Title: Uncharacterized protein (TOM1L2) in Gallus gallus

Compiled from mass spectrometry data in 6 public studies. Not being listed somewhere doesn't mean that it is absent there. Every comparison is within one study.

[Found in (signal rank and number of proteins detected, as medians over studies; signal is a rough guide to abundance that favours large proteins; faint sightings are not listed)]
brain; no. 1000 of 6300 (1 study)
midbrain; no. 1400 of 5800 (1 study)
DT40 cells; no. 2300 of 6100 (1 study)
chondrogenic micromass culture; no. 2400 of 5900 (1 study)
liver; no. 2500 of 5300 (1 study)
bursa of Fabricius (Gallus gallus with Reticuloendotheliosis virus); no. 2800 of 5600 (1 study)

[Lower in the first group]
day 15 vs day 1 of chondrogenic culture, in chondrogenic micromass cultures from chicken embryonic limb bud chondroprogenitor cells: 2.2-fold (n=3)